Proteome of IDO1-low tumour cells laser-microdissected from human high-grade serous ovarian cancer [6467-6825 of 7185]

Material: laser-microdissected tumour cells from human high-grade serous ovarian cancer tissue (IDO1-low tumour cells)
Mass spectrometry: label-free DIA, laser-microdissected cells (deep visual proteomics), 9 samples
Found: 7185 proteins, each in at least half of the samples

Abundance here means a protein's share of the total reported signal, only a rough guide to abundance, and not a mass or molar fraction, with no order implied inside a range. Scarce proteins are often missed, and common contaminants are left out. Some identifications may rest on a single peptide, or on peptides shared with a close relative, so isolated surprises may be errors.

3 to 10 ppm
ABCD4
ABHD5
ADAM15
ADARB1
ADCK5
AFF1
AGTPBP1
AKAP10
ALG12
ALKBH2
ALKBH3
AMZ2
ANGEL2
ANKRD13A
ANKRD13D
ANKRD16
AP4M1
AP5S1
APLP2
APOBR
ARHGAP23
ARHGAP45
ARHGEF37
ARL4C
ARL5A
ASAP3
ATP5MC1/ATP5MC3/ATP5MC2
ATP8B1
BCAR3
BCL3
BHLHE41
BICD1
BICDL2
BLTP3A
BRCA1
BST1
BUB1
BUB1B
C12orf57
C1orf52
C8A
C8B
CACTIN
CAMLG
CAMSAP2
CARD9
CAV1
CBX7
CCDC120
CCDC71
CCDC88A
CCNC
CCP110
CD151
CDK17
CEACAM1
CENPU
CEP55
CERCAM
CETN3
CFAP410
CGREF1
CHCHD7
CHEK1
CLN3
CLN8
CNOT8
CNST
COMMD8
CRACD
CRP
CRTC3
CTNNAL1
CTSF
CTSG
CTU1
DAB2
DAPK3
DCBLD2
DENND6A
DEPDC5
DET1
DGAT1
DGKQ
DNAJC16
DNASE1L2
DOCK4
DTD2
DYM
DYNLT1
EFCAB14
EFHD1
EFNB3
ELP4
EMILIN2
ENTPD2
EPHA1
ERF
ERICH1
ETFRF1
EXTL2
F13A1
FAM118B
FAS
FDX1
FGFR1OP2
FKRP
FOXRED2
FZR1
GABARAPL2
GBA2
GEMIN7
GFER
GFOD1
GLT8D1
GPATCH11
GPCPD1
GSTM1
HAAO
HBG1
HECTD4
HELZ
HSP90AA4P
IDS
IFI44L
IGHMBP2
IL16
INAVA
INPP4B
INTS15
IREB2
ITGA5
ITGB3
ITPRIPL2
JAK1
JUN
KANK4
KANSL2
KAT6B
KATNIP
KCTD14
KDELR2
KDELR3
KLC3
KLF13
KLHDC2
KLHDC4
KLHL42
KLK10
KLK5
KPTN
LAMA4
LCOR
LCP2
LIN9
LPAR2
LPIN3
LRCH3
LRP2
LRRC8E
LSP1
LYRM7
LYSMD1
LZTS3
MACROD2
MAFG
MALSU1
MAP2K7
MAP3K7
MAP4K3
MAP9
MBNL2
MED13
MED13L
MED29
MED31
MFSD6
MICAL2
MIER3/MIER2
MINDY1
MKLN1
MKRN1
MOB3A
MRGBP
MRPL14
MRPS18C
MSMO1
MTERF3
MTRR
MXRA8
MZT1
NAA16
NABP1
NAF1
NAV2
NCBP2AS2
NCF4
NCKAP1L
NFASC
NHSL2
NSL1
NSMAF
NSRP1
NUDT18
OGFOD2
OSBPL5
OTULINL
PALD1
PCLAF
PCMTD1
PCNX4
PDK3
PDLIM3
PEX11G
PEX16
PFKFB4
PIK3CB
PIP4P2
PLCXD1
PLD2
PLEKHA4
PLEKHG4
PMS2
POSTN
PPCDC
PPP1R13B
PPP2R1B
PRADC1
PRKAB2
PROSER2
PRPS1
PRRX1
PSAPL1
PSMC3IP
PSMG4
PSRC1
PTP4A3
PXK
R3HCC1
RAB11FIP5
RAB27B
RAB3IP
RAD54B
RAI2
RBM23
RBSN
RGS3
RHBDD3
RINT1
RIOK1
RNASEL
RNF149
RPP14
RYBP
SBF1
SCNM1
SDK1
SEL1L3
SENP2
SERAC1
SERPINA7
SERPINE2
SEZ6L2
SH3D19
SIDT2
SIMC1
SINHCAF
SLC11A2
SLC1A3
SLC30A5
SLC38A1
SLC38A7
SLC39A6
SMAD3
SMARCAD1
SMPD1
SMTN
SNIP1
SPARC
SPATA33
SPATS2
SPG11
SPHK2
SPPL2B
SPTB
SRGAP1
ST6GAL1
ST6GALNAC1
STK33
STRA6
STX17
SULF1
SUPT20H
SYBU
TADA2B
TADA3
TANC2
TANGO2
TBC1D25
TBC1D8
TBXAS1
TECPR2
TFAP4
TFEB
THADA
THAP4
TIMM10B
TIMM17B
TINAGL1
TKTL1
TMEM132A
TMEM164
TMEM184C
TMUB2
TOP3A
TOR2A
TRAF3IP1
TRIM14
TRPM1/TRPM3
TTC39A
TTC9
TTF2
TXNL4B
TYSND1
UBE2J1
UBN1
USP42
USP43
USP6NL
USP9Y
VPS39
VPS41
VSIG8
WDR19
WDR73
WDSUB1
WIPI1
XAF1
YIPF6
YPEL5
ZBTB7B
ZBTB9
ZC3H3
ZC3H7A
ZDHHC17
ZER1
ZFHX3
ZFP36L2
ZFP92
ZNF146
ZNF250
ZNF273
ZNF362
ZNF385A
ZNF516
ZNF574
ZNF592
ZNF777
ZWILCH